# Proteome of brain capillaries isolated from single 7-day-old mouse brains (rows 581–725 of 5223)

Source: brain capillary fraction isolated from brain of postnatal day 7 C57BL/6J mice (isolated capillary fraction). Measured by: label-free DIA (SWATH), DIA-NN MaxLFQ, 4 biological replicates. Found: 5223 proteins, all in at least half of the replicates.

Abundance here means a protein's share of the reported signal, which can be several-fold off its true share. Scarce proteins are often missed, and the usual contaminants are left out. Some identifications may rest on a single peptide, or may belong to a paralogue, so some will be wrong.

| rank | gene | protein id | protein | abundance (ppm) |
| --- | --- | --- | --- | --- |
| 581 | Nefm | P08553 | Neurofilament medium polypeptide | 200 |
| 582 | Cisd2 | Q9CQB5 | CDGSH iron-sulfur domain-containing protein 2 | 200 |
| 583 | Tmem167a | Q9CR64 | Protein kish-A | 200 |
| 584 | Frem2 | Q6NVD0 | FRAS1-related extracellular matrix protein 2 | 200 |
| 585 | Pon3 | Q62087 | Serum paraoxonase/lactonase 3 | 200 |
| 586 | Eng | Q63961 | Endoglin | 200 |
| 587 | Prkcsh | O08795 | Glucosidase 2 subunit beta | 190 |
| 588 | Decr1 | Q9CQ62 | 2,4-dienoyl-CoA reductase [(3E)-enoyl-CoA-producing], mitochondrial | 190 |
| 589 | Samm50 | Q8BGH2 | Sorting and assembly machinery component 50 homolog | 190 |
| 590 | Cpne3 | Q8BT60 | Copine-3 | 190 |
| 591 | Snrpf | P62307 | Small nuclear ribonucleoprotein F | 190 |
| 592 | Scp2 | P32020 | Sterol carrier protein 2 | 190 |
| 593 | Rhob/Rhoc/Rhoa | P62746 | Rho-related GTP-binding protein RhoB | 190 |
| 594 | Naxe | Q8K4Z3 | NAD(P)H-hydrate epimerase | 190 |
| 595 | Hdac1/Hdac2 | O09106 | Histone deacetylase 1 | 190 |
| 596 | Ndufa2 | Q9CQ75 | NADH dehydrogenase [ubiquinone] 1 alpha subcomplex subunit 2 | 190 |
| 597 | Atl3 | Q91YH5 | Atlastin-3 | 190 |
| 598 | Plec | Q9QXS1 | Plectin | 190 |
| 599 | Srsf10 | Q9R0U0 | Serine/arginine-rich splicing factor 10 | 190 |
| 600 | Mrc1 | Q61830 | Macrophage mannose receptor 1 | 190 |
| 601 | Pecam1 | Q08481 | Platelet endothelial cell adhesion molecule | 190 |
| 602 | Snrpa1 | P57784 | U2 small nuclear ribonucleoprotein A' | 190 |
| 603 | Cyb5b | Q9CQX2 | Cytochrome b5 type B | 190 |
| 604 | S100a10 | P08207 | Protein S100-A10 | 190 |
| 605 | Tmed9 | Q99KF1 | Transmembrane emp24 domain-containing protein 9 | 190 |
| 606 | Cpne1 | Q8C166 | Copine-1 | 190 |
| 607 | Pttg1ip | Q8R143 | Pituitary tumor-transforming gene 1 protein-interacting protein | 190 |
| 608 | Shmt2 | Q9CZN7 | Serine hydroxymethyltransferase, mitochondrial | 190 |
| 609 | Rpl10 | Q6ZWV3 | Large ribosomal subunit protein uL16 | 190 |
| 610 | Pck2 | Q8BH04 | Phosphoenolpyruvate carboxykinase [GTP], mitochondrial | 190 |
| 611 | Stoml2 | Q99JB2 | Stomatin-like protein 2, mitochondrial | 190 |
| 612 | Ctsd | P18242 | Cathepsin D | 190 |
| 613 | Gsn | P13020 | Gelsolin | 190 |
| 614 | Flnb/Flna/Flnc | Q80X90 | Filamin-B | 180 |
| 615 | Aifm1 | Q9Z0X1 | Apoptosis-inducing factor 1, mitochondrial | 180 |
| 616 | Fabp5 | Q05816 | Fatty acid-binding protein 5 | 180 |
| 617 | Pds5b | Q4VA53 | Sister chromatid cohesion protein PDS5 homolog B | 180 |
| 618 | C1qbp | O35658 | Complement component 1 Q subcomponent-binding protein, mitochondrial | 180 |
| 619 | Nup205 | A0A0J9YUD5 | Nucleoporin 205 | 180 |
| 620 | Ptn | P63089 | Pleiotrophin | 180 |
| 621 | Slc38a5 | Q3U1J0 | Sodium-coupled neutral amino acid transporter 5 | 180 |
| 622 | Rps29 | P62274 | Small ribosomal subunit protein uS14 | 180 |
| 623 | Ptbp1 | P17225 | Polypyrimidine tract-binding protein 1 | 180 |
| 624 | Vwa1 | Q8R2Z5 | von Willebrand factor A domain-containing protein 1 | 180 |
| 625 | Magoh/Magohb | P61327 | Protein mago nashi homolog | 180 |
| 626 | Atp1b1 | P14094 | Sodium/potassium-transporting ATPase subunit beta-1 | 180 |
| 627 | Spcs2 | Q9CYN2 | Signal peptidase complex subunit 2 | 180 |
| 628 | Hdgfl3 | Q9JMG7 | Hepatoma-derived growth factor-related protein 3 | 180 |
| 629 | Actr1a/Actr1b | P61164 | Alpha-centractin | 180 |
| 630 | Myl9 | Q9CQ19 | Myosin regulatory light polypeptide 9 | 180 |
| 631 | Cct7 | P80313 | T-complex protein 1 subunit eta | 180 |
| 632 | Hsd17b12 | O70503 | Very-long-chain 3-oxoacyl-CoA reductase | 180 |
| 633 | U2af1 | Q9D883 | Splicing factor U2AF 35 kDa subunit | 180 |
| 634 | Smarca1/Smarca5 | Q6PGB8 | SWI/SNF-related matrix-associated actin-dependent regulator of chromatin subfamily A member 1 | 180 |
| 635 | Ncstn | P57716 | Nicastrin | 180 |
| 636 | Tmed10 | Q9D1D4 | Transmembrane emp24 domain-containing protein 10 | 180 |
| 637 | Ctnnd1 | P30999 | Catenin delta-1 | 180 |
| 638 | Pccb | Q99MN9 | Propionyl-CoA carboxylase beta chain, mitochondrial | 180 |
| 639 | Sod2 | P09671 | Superoxide dismutase [Mn], mitochondrial | 180 |
| 640 | Sf3a1 | Q8K4Z5 | Splicing factor 3A subunit 1 | 180 |
| 641 | Slc39a8 | Q91W10 | Metal cation symporter ZIP8 | 180 |
| 642 | Apmap | Q9D7N9 | Adipocyte plasma membrane-associated protein | 180 |
| 643 | Snrpe | P62305 | Small nuclear ribonucleoprotein E | 180 |
| 644 | Ppard | P35396 | Peroxisome proliferator-activated receptor delta | 180 |
| 645 | Ubtf | P25976 | Nucleolar transcription factor 1 | 170 |
| 646 | Rab6a/Rab6b | P35279 | Ras-related protein Rab-6A | 170 |
| 647 | Fyn/Yes1 | P39688 | Tyrosine-protein kinase Fyn | 170 |
| 648 | Rap2b/Rap2a/Rap2c | P61226 | Ras-related protein Rap-2b | 170 |
| 649 | Lpcat3 | Q91V01 | Lysophospholipid acyltransferase 5 | 170 |
| 650 | Sod1 | P08228 | Superoxide dismutase [Cu-Zn] | 170 |
| 651 | Higd1b | Q99JY6 | HIG1 domain family member 1B | 170 |
| 652 | Mapt | P10637 | Microtubule-associated protein tau | 170 |
| 653 | Arpc3 | Q9JM76 | Actin-related protein 2/3 complex subunit 3 | 170 |
| 654 | Pcca | Q91ZA3 | Propionyl-CoA carboxylase alpha chain, mitochondrial | 170 |
| 655 | Septin2 | P42208 | Septin-2 | 170 |
| 656 | Acads | Q07417 | Short-chain specific acyl-CoA dehydrogenase, mitochondrial | 170 |
| 657 | Slc25a22/Slc25a18 | Q9D6M3 | Mitochondrial glutamate carrier 1 | 170 |
| 658 | Cbx5 | Q61686 | Chromobox protein homolog 5 | 170 |
| 659 | Lama5 | Q61001 | Laminin subunit alpha-5 | 170 |
| 660 | Hacd3 | Q8K2C9 | Very-long-chain (3R)-3-hydroxyacyl-CoA dehydratase 3 | 170 |
| 661 | Tmx1 | Q8VBT0 | Thioredoxin-related transmembrane protein 1 | 170 |
| 662 | Marcks | P26645 | Myristoylated alanine-rich C-kinase substrate | 170 |
| 663 | Idh3g | P70404 | Isocitrate dehydrogenase [NAD] subunit gamma 1, mitochondrial | 170 |
| 664 | Hnrnpl | Q8R081 | Heterogeneous nuclear ribonucleoprotein L | 170 |
| 665 | Pkm | P52480 | Pyruvate kinase PKM | 170 |
| 666 | Myadm | O35682 | Myeloid-associated differentiation marker | 170 |
| 667 | Map1b/Map1a | P14873 | Microtubule-associated protein 1B | 170 |
| 668 | Tmco1 | Q921L3 | Calcium load-activated calcium channel | 170 |
| 669 | Stom | P54116 | Stomatin | 170 |
| 670 | Dek | Q7TNV0 | Protein DEK | 170 |
| 671 | Col15a1 | O35206 | Collagen alpha-1(XV) chain | 170 |
| 672 | Iars2 | Q8BIJ6 | Isoleucine--tRNA ligase, mitochondrial | 170 |
| 673 | Alg10b | Q3UGP8 | Dol-P-Glc:Glc(2)Man(9)GlcNAc(2)-PP-Dol alpha-1,2-glucosyltransferase | 170 |
| 674 | Emilin1 | Q99K41 | EMILIN-1 | 170 |
| 675 | Thrap3 | Q569Z6 | Thyroid hormone receptor-associated protein 3 | 170 |
| 676 | Rbm8a | Q9CWZ3 | RNA-binding protein 8A | 160 |
| 677 | Lman2 | Q9DBH5 | Vesicular integral-membrane protein VIP36 | 160 |
| 678 | Abcg2 | Q7TMS5 | Broad substrate specificity ATP-binding cassette transporter ABCG2 | 160 |
| 679 | Slc4a4/Slc4a10/Slc4a8 | O88343 | Electrogenic sodium bicarbonate cotransporter 1 | 160 |
| 680 | Alyref | O08583 | THO complex subunit 4 | 160 |
| 681 | Eef1b | O70251 | Elongation factor 1-beta | 160 |
| 682 | Emc3 | Q99KI3 | ER membrane protein complex subunit 3 | 160 |
| 683 | Ptgds | O09114 | Prostaglandin-H2 D-isomerase | 160 |
| 684 | Emc1 | Q8C7X2 | ER membrane protein complex subunit 1 | 160 |
| 685 | Tram1 | Q91V04 | Translocating chain-associated membrane protein 1 | 160 |
| 686 | Eci1 | P42125 | Enoyl-CoA delta isomerase 1, mitochondrial | 160 |
| 687 | Sparc | P07214 | SPARC | 160 |
| 688 | Map2 | P20357 | Microtubule-associated protein 2 | 160 |
| 689 | Cycs | P62897 | Cytochrome c, somatic | 160 |
| 690 | Tmem30a | Q8VEK0 | Cell cycle control protein 50A | 160 |
| 691 | Nomo1 | Q6GQT9 | BOS complex subunit NOMO1 | 160 |
| 692 | Rhoc/Rhoa | Q62159 | Rho-related GTP-binding protein RhoC | 160 |
| 693 | Alpl | P09242 | Alkaline phosphatase, tissue-nonspecific isozyme | 160 |
| 694 | Tpp1 | O89023 | Tripeptidyl-peptidase 1 | 160 |
| 695 | Cct6a | P80317 | T-complex protein 1 subunit zeta | 160 |
| 696 | Ndufs8 | Q8K3J1 | NADH dehydrogenase [ubiquinone] iron-sulfur protein 8, mitochondrial | 160 |
| 697 | Smurf1 | Q9CUN6 | E3 ubiquitin-protein ligase SMURF1 | 160 |
| 698 | Hmgcl | P38060 | Hydroxymethylglutaryl-CoA lyase, mitochondrial | 160 |
| 699 | Sub1 | P11031 | Activated RNA polymerase II transcriptional coactivator p15 | 160 |
| 700 | Erp29 | P57759 | Endoplasmic reticulum resident protein 29 | 160 |
| 701 | Chchd3 | Q9CRB9 | MICOS complex subunit Mic19 | 160 |
| 702 | Tln1 | P26039 | Talin-1 | 160 |
| 703 | Mapre1 | Q61166 | Microtubule-associated protein RP/EB family member 1 | 160 |
| 704 | Tinagl1 | Q99JR5 | Tubulointerstitial nephritis antigen-like | 160 |
| 705 | Alcam | Q61490 | CD166 antigen | 160 |
| 706 | Nolc1 | E9Q5C9 | Nucleolar and coiled-body phosphoprotein 1 | 160 |
| 707 | Rpl37a | P61514 | Large ribosomal subunit protein eL43 | 160 |
| 708 | Cdc42 | P60766 | Cell division control protein 42 homolog | 160 |
| 709 | Gdi1/Gdi2 | P50396 | Rab GDP dissociation inhibitor alpha | 160 |
| 710 | Ssrp1 | Q08943 | FACT complex subunit SSRP1 | 160 |
| 711 | Eif4h | Q9WUK2 | Eukaryotic translation initiation factor 4H | 160 |
| 712 | Col4a3 | Q9QZS0 | Collagen alpha-3(IV) chain | 160 |
| 713 | Eef1g | Q9D8N0 | Elongation factor 1-gamma | 160 |
| 714 | Prelp | Q9JK53 | Prolargin | 160 |
| 715 | Ak3 | Q9WTP7 | GTP:AMP phosphotransferase AK3, mitochondrial | 160 |
| 716 | Gnai3 | Q9DC51 | Guanine nucleotide-binding protein G(i) subunit alpha-3 | 160 |
| 717 | Atp5mj | P56379 | ATP synthase F(0) complex subunit j, mitochondrial | 160 |
| 718 | Rps17 | P63276 | Small ribosomal subunit protein eS17 | 160 |
| 719 | Anxa11 | P97384 | Annexin A11 | 160 |
| 720 | Colgalt1 | Q8K297 | Procollagen galactosyltransferase 1 | 160 |
| 721 | Pgrmc2 | Q80UU9 | Membrane-associated progesterone receptor component 2 | 150 |
| 722 | Ap1b1/Ap2b1 | O35643 | AP-1 complex subunit beta-1 | 150 |
| 723 | Vamp2 | P63044 | Vesicle-associated membrane protein 2 | 150 |
| 724 | Ilf2 | Q9CXY6 | Interleukin enhancer-binding factor 2 | 150 |
| 725 | Nr2f2/Nr2f1 | P43135 | COUP transcription factor 2 | 150 |